Title: Bos taurus PAEP (Lipocln_cytosolic_FA-bd_dom domain-containing protein) [A0A3Q1M701]

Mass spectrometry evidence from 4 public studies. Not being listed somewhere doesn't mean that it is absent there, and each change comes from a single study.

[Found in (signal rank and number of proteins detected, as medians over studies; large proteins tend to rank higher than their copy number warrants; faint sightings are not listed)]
• milk (Bos mutus with Bos taurus) — rank 2 of 410 (1 study)
• milk — rank 5 of 400 (3 studies, 5 to 47)
• kefir (microbial community with Bos taurus) — rank 13 of 390 (1 study)
• Brie cheese (microbial community with Bos taurus) — rank 140 of 1400 (1 study)

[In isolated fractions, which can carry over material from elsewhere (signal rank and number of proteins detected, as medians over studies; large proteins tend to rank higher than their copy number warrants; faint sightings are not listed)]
• infant formula, extracellular vesicles — rank 110 of 480 (1 study)

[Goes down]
• 5 days of high-intensity feed restriction vs before restriction [skimmed milk of mid-lactation Holstein cows]: 1.6-fold (n=8)